ruvb-1, RuvB-like 1 in Caenorhabditis elegans

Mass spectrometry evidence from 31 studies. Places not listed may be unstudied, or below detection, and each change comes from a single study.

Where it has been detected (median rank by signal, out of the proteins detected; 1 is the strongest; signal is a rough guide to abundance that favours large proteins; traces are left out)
• young adult; #720 of 4900 (3 studies, 640 to 1100)
• embryo; #450 of 1900 (1 study)
• whole animal; #770 of 4700 (4 studies, 680 to 900)
• whole body; #830 of 5100 (8 studies, middle half 800 to 870)
• whole worm; #450 of 1400 (1 study)
• gonad; #610 of 2500 (1 study)
• whole organism; #890 of 4100 (6 studies, 640 to 1400)
• gravid adult; #940 of 3400 (1 study)
• L4 larva; #1000 of 3800 (2 studies, 1000 to 1100)
• larva; #990 of 3300 (1 study)
• germline; #480 of 720 (1 study)
• adult worm; #990 of 2100 (1 study)
• dauer larva; #1200 of 3100 (1 study)
• intestine; #1400 of 2100 (1 study)

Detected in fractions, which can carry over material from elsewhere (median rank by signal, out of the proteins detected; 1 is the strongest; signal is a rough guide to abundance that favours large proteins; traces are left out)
• whole-animal lysate, insoluble fraction; #430 of 2700 (1 study)
• whole-animal lysate, soluble fraction; #860 of 4000 (1 study)
• whole animal, insoluble fraction; #950 of 3900 (1 study)
• L4 larva, mitochondria; #1200 of 5900 (1 study)

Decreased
• single whole adult Caenorhabditis elegans worms; adult day 5 vs adult day 1: 1.5x (n=11)
• insoluble fraction of lysate from non-synchronized hsp-17 deletion Caenorhabditis elegans heated at 37 °C; added Hsp16.2 vs no added chaperone: 1.6x (n=4)

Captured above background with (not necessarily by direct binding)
• immunoprecipitates from wild-type Caenorhabditis elegans at day 5 of adulthood; anti-Lys48-linked polyubiquitin IP vs anti-FLAG control IP: 4.3x (n=3)
• GFP-Trap pull-downs from Caenorhabditis elegans; GCN-1 pull-down vs N2 control: 12x (n=3)
• antiserum co-immunoprecipitations from lysate of mixed-stage Caenorhabditis elegans worms; Sip1 pull-down vs pre-immune serum control, at 20 °C: 2.7x (n=3)
• antiserum co-immunoprecipitations from lysate of mixed-stage Caenorhabditis elegans worms; Hsp16.2 pull-down vs pre-immune serum control, at 20 °C: 3.8x (n=3)
• antiserum co-immunoprecipitations from lysate of mixed-stage Caenorhabditis elegans worms; Sip1 pull-down vs pre-immune serum control, at 37 °C: 2.4x (n=3)

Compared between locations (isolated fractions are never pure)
• Caenorhabditis elegans; gonad vs intestine, single-worm tissue: 5.8x higher (n=6)
• Caenorhabditis elegans; gonad vs intestine, tissue pooled from five worms: 3.8x higher (n=4)
• Caenorhabditis elegans; gonad vs intestine: 48x higher (n=3)